**Proteome of human iPSC-derived neuronal cultures from healthy donors (1 to 254 of 7640)**

Induced pluripotent stem cells from healthy relatives of people with xeroderma pigmentosum were differentiated towards neurons and lysed as whole cells for proteomics. Xeroderma pigmentosum is caused by defects in nucleotide excision repair, and many patients develop early-onset neurodegeneration. These donor cultures serve as the unaffected reference in a study of how the disease affects neurons.

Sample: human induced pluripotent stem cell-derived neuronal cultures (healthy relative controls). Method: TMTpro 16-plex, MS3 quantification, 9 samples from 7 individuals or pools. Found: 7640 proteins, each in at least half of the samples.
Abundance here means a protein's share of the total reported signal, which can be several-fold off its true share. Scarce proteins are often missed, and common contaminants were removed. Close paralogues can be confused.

DYNC1H1 (Cytoplasmic dynein 1 heavy chain 1) [Q14204]: 0.56%; MAP1B (Microtubule-associated protein 1B) [P46821]: 0.47%; PRKDC (DNA-dependent protein kinase catalytic subunit) [P78527]: 0.35%; SPTAN1 (Spectrin alpha chain, non-erythrocytic 1) [Q13813]: 0.27%; MAP2 (Microtubule-associated protein 2) [P11137]: 0.24%; SYNE2 (Nesprin-2) [Q8WXH0]: 0.23%; MACF1 (Microtubule-actin cross-linking factor 1, isoforms 1/2/3/4/5) [Q9UPN3]: 0.23%; GAPDH (Glyceraldehyde-3-phosphate dehydrogenase) [P04406]: 0.22%; HNRNPU (Heterogeneous nuclear ribonucleoprotein U) [Q00839]: 0.21%; FLNA (Filamin-A) [P21333]: 0.21%; NES (Nestin) [P48681]: 0.21%; FASN (Fatty acid synthase) [P49327]: 0.21%; VIM (Vimentin) [P08670]: 0.2%; MYH10 (Myosin-10) [P35580]: 0.18%; CKAP5 (Cytoskeleton-associated protein 5) [Q14008]: 0.18%; PLEC (Plectin) [Q15149]: 0.17%; PRPF8 (Pre-mRNA-processing-splicing factor 8) [Q6P2Q9]: 0.17%; HSPD1 (60 kDa heat shock protein, mitochondrial) [P10809]: 0.17%; ENO1 (Alpha-enolase) [P06733]: 0.17%; SPTBN1 (Spectrin beta chain, non-erythrocytic 1) [Q01082]: 0.17%; SNRNP200 (U5 small nuclear ribonucleoprotein 200 kDa helicase) [O75643]: 0.16%.
CLTC (Clathrin heavy chain 1) [Q00610]: 0.16%; NUMA1 (Nuclear mitotic apparatus protein 1) [Q14980]: 0.16%; PKM (Pyruvate kinase PKM) [P14618]: 0.16%; NCL (Nucleolin) [P19338]: 0.16%; HSPA8 (Heat shock cognate 71 kDa protein) [P11142]: 0.15%; TPR (Nucleoprotein TPR) [P12270]: 0.15%; STIP1 (Stress-induced-phosphoprotein 1) [P31948]: 0.15%; LMNB1 (Lamin-B1) [P20700]: 0.15%; UBA1 (Ubiquitin-like modifier-activating enzyme 1) [P22314]: 0.15%; TOP2B (DNA topoisomerase 2-beta) [Q02880]: 0.15%; EEF2 (Elongation factor 2) [P13639]: 0.15%; PARP1 (Poly [ADP-ribose] polymerase 1) [P09874]: 0.14%; MAP4 (Microtubule-associated protein 4) [P27816]: 0.14%; CKB (Creatine kinase B-type) [P12277]: 0.14%; YWHAE (14-3-3 protein epsilon) [P62258]: 0.13%; IDH1 (Isocitrate dehydrogenase [NADP] cytoplasmic) [O75874]: 0.13%; HUWE1 (E3 ubiquitin-protein ligase HUWE1) [Q7Z6Z7]: 0.13%; H4C1 (Histone H4) [P62805]: 0.13%; NEFM (Neurofilament medium polypeptide) [P07197]: 0.13%; HNRNPM (Heterogeneous nuclear ribonucleoprotein M) [P52272]: 0.13%; HSP90B1 (Endoplasmin) [P14625]: 0.13%.
NCAM1 (Neural cell adhesion molecule 1) [P13591]: 0.13%; HSPA4 (Heat shock 70 kDa protein 4) [P34932]: 0.13%; HSPA5 (Endoplasmic reticulum chaperone BiP) [P11021]: 0.13%; PDIA4 (Protein disulfide-isomerase A4) [P13667]: 0.13%; DHX9 (ATP-dependent RNA helicase A) [Q08211]: 0.12%; KTN1 (Kinectin) [Q86UP2]: 0.12%; TRIM28 (Transcription intermediary factor 1-beta) [Q13263]: 0.12%; LRPPRC (Leucine-rich PPR motif-containing protein, mitochondrial) [P42704]: 0.12%; P4HB (Protein disulfide-isomerase) [P07237]: 0.12%; DPYSL2 (Dihydropyrimidinase-related protein 2) [Q16555]: 0.12%; HSP90AA1 (Heat shock protein HSP 90-alpha) [P07900]: 0.12%; TP53BP1 (TP53-binding protein 1) [Q12888]: 0.12%; PPIA (Peptidyl-prolyl cis-trans isomerase A) [P62937]: 0.12%; XRCC6 (X-ray repair cross-complementing protein 6) [P12956]: 0.12%; CAND1 (Cullin-associated NEDD8-dissociated protein 1) [Q86VP6]: 0.11%; GCN1 (Stalled ribosome sensor GCN1) [Q92616]: 0.11%; MYH9 (Myosin-9) [P35579]: 0.11%; COPA (Coatomer subunit alpha) [P53621]: 0.11%; ACTB (Actin, cytoplasmic 1) [P60709]: 0.11%; DST (Dystonin) [Q03001]: 0.11%; AKAP12 (A-kinase anchor protein 12) [Q02952]: 0.11%.
CCT8 (T-complex protein 1 subunit theta) [P50990]: 0.11%; VCP (Transitional endoplasmic reticulum ATPase) [P55072]: 0.11%; RTN4 (Reticulon-4) [Q9NQC3]: 0.11%; ANK2 (Ankyrin-2) [Q01484]: 0.11%; VCL (Vinculin) [P18206]: 0.11%; CCT5 (T-complex protein 1 subunit epsilon) [P48643]: 0.11%; NPM1 (Nucleophosmin) [P06748]: 0.11%; ATP5F1A (ATP synthase F(1) complex subunit alpha, mitochondrial) [P25705]: 0.1%; PGK1 (Phosphoglycerate kinase 1) [P00558]: 0.1%; NASP (Nuclear autoantigenic sperm protein) [P49321]: 0.1%; PGD (6-phosphogluconate dehydrogenase, decarboxylating) [P52209]: 0.1%; LARS1 (Leucine--tRNA ligase, cytoplasmic) [Q9P2J5]: 0.1%; LRP1 (Prolow-density lipoprotein receptor-related protein 1) [Q07954]: 0.1%; PDIA3 (Protein disulfide-isomerase A3) [P30101]: 0.1%; GTF2I (General transcription factor II-I) [P78347]: 0.1%; HNRNPK (Heterogeneous nuclear ribonucleoprotein K) [P61978]: 0.1%; SMC1A (Structural maintenance of chromosomes protein 1A) [Q14683]: 0.099%; DPYSL3 (Dihydropyrimidinase-related protein 3) [Q14195]: 0.099%; XRCC5 (X-ray repair cross-complementing protein 5) [P13010]: 0.099%; CHD4 (Chromodomain-helicase-DNA-binding protein 4) [Q14839]: 0.099%; EEA1 (Early endosome antigen 1) [Q15075]: 0.098%.
RANBP2 (E3 SUMO-protein ligase RanBP2) [P49792]: 0.097%; TPI1 (Triosephosphate isomerase) [P60174]: 0.097%; HYOU1 (Hypoxia up-regulated protein 1) [Q9Y4L1]: 0.097%; EPRS1 (Bifunctional glutamate/proline--tRNA ligase) [P07814]: 0.097%; MYO5A (Unconventional myosin-Va) [Q9Y4I1]: 0.097%; IGF2BP1 (Insulin-like growth factor 2 mRNA-binding protein 1) [Q9NZI8]: 0.096%; ACLY (ATP-citrate synthase) [P53396]: 0.095%; FSCN1 (Fascin) [Q16658]: 0.095%; NPEPPS (Puromycin-sensitive aminopeptidase) [P55786]: 0.094%; SMC3 (Structural maintenance of chromosomes protein 3) [Q9UQE7]: 0.094%; UBR4 (E3 ubiquitin-protein ligase UBR4) [Q5T4S7]: 0.094%; BASP1 (Brain acid soluble protein 1) [P80723]: 0.094%; DDB1 (DNA damage-binding protein 1) [Q16531]: 0.093%; ILF3 (Interleukin enhancer-binding factor 3) [Q12906]: 0.093%; SF3B2 (Splicing factor 3B subunit 2) [Q13435]: 0.093%; SUPT16H (FACT complex subunit SPT16) [Q9Y5B9]: 0.093%; HNRNPL (Heterogeneous nuclear ribonucleoprotein L) [P14866]: 0.093%; STMN1 (Stathmin) [P16949]: 0.093%; CCT7 (T-complex protein 1 subunit eta) [Q99832]: 0.092%; KIF5B (Kinesin-1 heavy chain) [P33176]: 0.091%; TCOF1 (Treacle protein) [Q13428]: 0.091%.
CRMP1 (Dihydropyrimidinase-related protein 1) [Q14194]: 0.091%; TKT (Transketolase) [P29401]: 0.091%; XPO1 (Exportin-1) [O14980]: 0.091%; AKAP9 (A-kinase anchor protein 9) [Q99996]: 0.091%; SF3B1 (Splicing factor 3B subunit 1) [O75533]: 0.09%; CRABP1 (Cellular retinoic acid-binding protein 1) [P29762]: 0.09%; EIF4G2 (Eukaryotic translation initiation factor 4 gamma 2) [P78344]: 0.09%; MATR3 (Matrin-3) [P43243]: 0.09%; H1-5 (Histone H1.5) [P16401]: 0.09%; HNRNPUL2 (Heterogeneous nuclear ribonucleoprotein U-like protein 2) [Q1KMD3]: 0.09%; HSPA9 (Stress-70 protein, mitochondrial) [P38646]: 0.09%; CAP1 (Adenylyl cyclase-associated protein 1) [Q01518]: 0.09%; LDHB (L-lactate dehydrogenase B chain) [P07195]: 0.089%; YWHAZ (14-3-3 protein zeta/delta) [P63104]: 0.088%; DPYSL4 (Dihydropyrimidinase-related protein 4) [O14531]: 0.088%; PSIP1 (PC4 and SFRS1-interacting protein) [O75475]: 0.088%; KHSRP (Far upstream element-binding protein 2) [Q92945]: 0.087%; PSMD1 (26S proteasome non-ATPase regulatory subunit 1) [Q99460]: 0.086%; CANX (Calnexin) [P27824]: 0.086%; HNRNPA2B1 (Heterogeneous nuclear ribonucleoproteins A2/B1) [P22626]: 0.086%; UGGT1 (UDP-glucose:glycoprotein glucosyltransferase 1) [Q9NYU2]: 0.086%.
IPO5 (Importin-5) [O00410]: 0.086%; SPTBN2 (Spectrin beta chain, non-erythrocytic 2) [O15020]: 0.086%; TOP1 (DNA topoisomerase 1) [P11387]: 0.085%; EIF3A (Eukaryotic translation initiation factor 3 subunit A) [Q14152]: 0.085%; FKBP4 (Peptidyl-prolyl cis-trans isomerase FKBP4) [Q02790]: 0.085%; KPNB1 (Importin subunit beta-1) [Q14974]: 0.085%; SF3B3 (Splicing factor 3B subunit 3) [Q15393]: 0.084%; AFDN (Afadin) [P55196]: 0.084%; YARS1 (Tyrosine--tRNA ligase, cytoplasmic) [P54577]: 0.084%; IMMT (MICOS complex subunit MIC60) [Q16891]: 0.084%; MAP1A (Microtubule-associated protein 1A) [P78559]: 0.084%; NONO (Non-POU domain-containing octamer-binding protein) [Q15233]: 0.084%; CKAP4 (Cytoskeleton-associated protein 4) [Q07065]: 0.083%; PYGB (Glycogen phosphorylase, brain form) [P11216]: 0.083%; USP7 (Ubiquitin carboxyl-terminal hydrolase 7) [Q93009]: 0.082%; SSB (Lupus La protein) [P05455]: 0.082%; NSF (Vesicle-fusing ATPase) [P46459]: 0.082%; HSP90AB1 (Heat shock protein HSP 90-beta) [P08238]: 0.082%; GDI1 (Rab GDP dissociation inhibitor alpha) [P31150]: 0.081%; CALR (Calreticulin) [P27797]: 0.081%; PSMD2 (26S proteasome non-ATPase regulatory subunit 2) [Q13200]: 0.081%.
GLG1 (Golgi apparatus protein 1) [Q92896]: 0.081%; DDX1 (ATP-dependent RNA helicase DDX1) [Q92499]: 0.081%; POLR2A (DNA-directed RNA polymerase II subunit RPB1) [P24928]: 0.081%; AARS1 (Alanine--tRNA ligase, cytoplasmic) [P49588]: 0.081%; ATP2A2 (Sarcoplasmic/endoplasmic reticulum calcium ATPase 2) [P16615]: 0.079%; CCAR2 (Cell cycle and apoptosis regulator protein 2) [Q8N163]: 0.079%; SON (Protein SON) [P18583]: 0.079%; ADAR (Double-stranded RNA-specific adenosine deaminase) [P55265]: 0.079%; EEF1G (Elongation factor 1-gamma) [P26641]: 0.078%; DPYSL5 (Dihydropyrimidinase-related protein 5) [Q9BPU6]: 0.078%; FLNB (Filamin-B) [O75369]: 0.078%; HCFC1 (Host cell factor 1) [P51610]: 0.078%; UBA2 (SUMO-activating enzyme subunit 2) [Q9UBT2]: 0.078%; MARCKS (Myristoylated alanine-rich C-kinase substrate) [P29966]: 0.078%; TCP1 (T-complex protein 1 subunit alpha) [P17987]: 0.077%; SMCHD1 (Structural maintenance of chromosomes flexible hinge domain-containing protein 1) [A6NHR9]: 0.077%; SFPQ (Splicing factor, proline- and glutamine-rich) [P23246]: 0.076%; TPP2 (Tripeptidyl-peptidase 2) [P29144]: 0.076%; GAP43 (Neuromodulin) [P17677]: 0.076%; MYO6 (Unconventional myosin-VI) [Q9UM54]: 0.075%; CCT3 (T-complex protein 1 subunit gamma) [P49368]: 0.075%.
MYO1B (Unconventional myosin-Ib) [O43795]: 0.075%; CCT2 (T-complex protein 1 subunit beta) [P78371]: 0.074%; DCTN1 (Dynactin subunit 1) [Q14203]: 0.074%; CFL1 (Cofilin-1) [P23528]: 0.074%; EEF1A1 (Elongation factor 1-alpha 1) [P68104]: 0.073%; HNRNPA1 (Heterogeneous nuclear ribonucleoprotein A1) [P09651]: 0.073%; HK1 (Hexokinase-1) [P19367]: 0.072%; TALDO1 (Transaldolase) [P37837]: 0.072%; ALDOA (Fructose-bisphosphate aldolase A) [P04075]: 0.071%; HNRNPR (Heterogeneous nuclear ribonucleoprotein R) [O43390]: 0.071%; NCKAP1 (Nck-associated protein 1) [Q9Y2A7]: 0.071%; DHX15 (ATP-dependent RNA helicase DHX15) [O43143]: 0.071%; CEP170 (Centrosomal protein of 170 kDa) [Q5SW79]: 0.07%; RPN1 (Dolichyl-diphosphooligosaccharide--protein glycosyltransferase subunit 1) [P04843]: 0.07%; CCT4 (T-complex protein 1 subunit delta) [P50991]: 0.07%; OPA1 (Dynamin-like GTPase OPA1, mitochondrial) [O60313]: 0.07%; GDI2 (Rab GDP dissociation inhibitor beta) [P50395]: 0.07%; TUBB (Tubulin beta chain) [P07437]: 0.07%; MYO18A (Unconventional myosin-XVIIIa) [Q92614]: 0.069%; KIF21A (Kinesin-like protein KIF21A) [Q7Z4S6]: 0.069%; CCT6A (T-complex protein 1 subunit zeta) [P40227]: 0.069%.
DBN1 (Drebrin) [Q16643]: 0.069%; CSE1L (Exportin-2) [P55060]: 0.069%; SF3A1 (Splicing factor 3A subunit 1) [Q15459]: 0.068%; EIF5B (Eukaryotic translation initiation factor 5B) [O60841]: 0.068%; GOLGB1 (Golgin subfamily B member 1) [Q14789]: 0.068%; USP5 (Ubiquitin carboxyl-terminal hydrolase 5) [P45974]: 0.067%; ACACA (Acetyl-CoA carboxylase 1) [Q13085]: 0.067%; PDS5B (Sister chromatid cohesion protein PDS5 homolog B) [Q9NTI5]: 0.067%; SYNCRIP (Heterogeneous nuclear ribonucleoprotein Q) [O60506]: 0.066%; PSMD3 (26S proteasome non-ATPase regulatory subunit 3) [O43242]: 0.066%; PFN1 (Profilin-1) [P07737]: 0.066%; CNOT1 (CCR4-NOT transcription complex subunit 1) [A5YKK6]: 0.066%; GANAB (Neutral alpha-glucosidase AB) [Q14697]: 0.066%; HADHA (Trifunctional enzyme subunit alpha, mitochondrial) [P40939]: 0.066%; PSAP (Prosaposin) [P07602]: 0.066%; RPL3 (Large ribosomal subunit protein uL3) [P39023]: 0.066%; MDH1 (Malate dehydrogenase, cytoplasmic) [P40925]: 0.066%; DYNC1LI1 (Cytoplasmic dynein 1 light intermediate chain 1) [Q9Y6G9]: 0.066%; RPS3 (Small ribosomal subunit protein uS3) [P23396]: 0.066%; TOMM70 (Mitochondrial import receptor subunit TOM70) [O94826]: 0.065%; RPS3A (Small ribosomal subunit protein eS1) [P61247]: 0.065%.
TUFM (Elongation factor Tu, mitochondrial) [P49411]: 0.065%; COPB1 (Coatomer subunit beta) [P53618]: 0.065%; SMARCC2 (SWI/SNF complex subunit SMARCC2) [Q8TAQ2]: 0.065%; GPRIN1 (G protein-regulated inducer of neurite outgrowth 1) [Q7Z2K8]: 0.065%; SAFB (Scaffold attachment factor B1) [Q15424]: 0.065%; PFKM (ATP-dependent 6-phosphofructokinase, muscle type) [P08237]: 0.065%; SET (Protein SET) [Q01105]: 0.065%; PDCD6IP (Programmed cell death 6-interacting protein) [Q8WUM4]: 0.064%; HMGCS1 (Hydroxymethylglutaryl-CoA synthase, cytoplasmic) [Q01581]: 0.064%; OGA (Protein O-GlcNAcase) [O60502]: 0.064%; NNT (NAD(P) transhydrogenase, mitochondrial) [Q13423]: 0.064%; FUBP1 (Far upstream element-binding protein 1) [Q96AE4]: 0.063%; KLC1 (Kinesin light chain 1) [Q07866]: 0.063%; PUF60 (Poly(U)-binding-splicing factor PUF60) [Q9UHX1]: 0.063%; HSD17B4 (Peroxisomal multifunctional enzyme type 2) [P51659]: 0.063%; HDGF (Hepatoma-derived growth factor) [P51858]: 0.063%; IQGAP1 (Ras GTPase-activating-like protein IQGAP1) [P46940]: 0.063%; SUGP2 (SURP and G-patch domain-containing protein 2) [Q8IX01]: 0.063%; ZNF638 (Zinc finger protein 638) [Q14966]: 0.063%; EFTUD2 (116 kDa U5 small nuclear ribonucleoprotein component) [Q15029]: 0.063%; MDH2 (Malate dehydrogenase, mitochondrial) [P40926]: 0.063%.
RTRAF (RNA transcription, translation and transport factor protein) [Q9Y224]: 0.063%; VARS1 (Valine--tRNA ligase) [P26640]: 0.063%; PSMD13 (26S proteasome non-ATPase regulatory subunit 13) [Q9UNM6]: 0.063%; PPP2R1A (Serine/threonine-protein phosphatase 2A 65 kDa regulatory subunit A alpha isoform) [P30153]: 0.062%; RPL4 (Large ribosomal subunit protein uL4) [P36578]: 0.062%; NUP93 (Nuclear pore complex protein Nup93) [Q8N1F7]: 0.062%; KIF5C (Kinesin heavy chain isoform 5C) [O60282]: 0.062%; TNKS1BP1 (182 kDa tankyrase-1-binding protein) [Q9C0C2]: 0.062%; HSPH1 (Heat shock protein 105 kDa) [Q92598]: 0.062%; DDX17 (Probable ATP-dependent RNA helicase DDX17) [Q92841]: 0.062%; MSH6 (DNA mismatch repair protein Msh6) [P52701]: 0.062%; MTHFD1 (C-1-tetrahydrofolate synthase, cytoplasmic) [P11586]: 0.062%; SERBP1 (SERPINE1 mRNA-binding protein 1) [Q8NC51]: 0.061%; RTCB (RNA-splicing ligase RtcB homolog) [Q9Y3I0]: 0.061%; ACIN1 (Apoptotic chromatin condensation inducer in the nucleus) [Q9UKV3]: 0.061%; DDX5 (Probable ATP-dependent RNA helicase DDX5) [P17844]: 0.061%; GSTP1 (Glutathione S-transferase P) [P09211]: 0.061%; RO60 (RNA-binding protein RO60) [P10155]: 0.061%; SRRT (Serrate RNA effector molecule homolog) [Q9BXP5]: 0.061%; ATP5F1B (ATP synthase F(1) complex subunit beta, mitochondrial) [P06576]: 0.06%; SEPTIN7 (Septin-7) [Q16181]: 0.06%.
LMNB2 (Lamin-B2) [Q03252]: 0.06%; UPF1 (Regulator of nonsense transcripts 1) [Q92900]: 0.06%.

Microtubule and neuronal cytoskeleton proteins lead the list, including cytoplasmic dynein heavy chain, MAP1B, MAP2 and neurofilament medium chain, together with NCAM1. The progenitor markers nestin and vimentin rank just as high, so these cultures hold a mix of neural progenitors and maturing neurons rather than pure neurons. Values are each protein's share of the total signal, not absolute amounts, and the nine replicates come from seven individuals, so some are repeats from the same donor.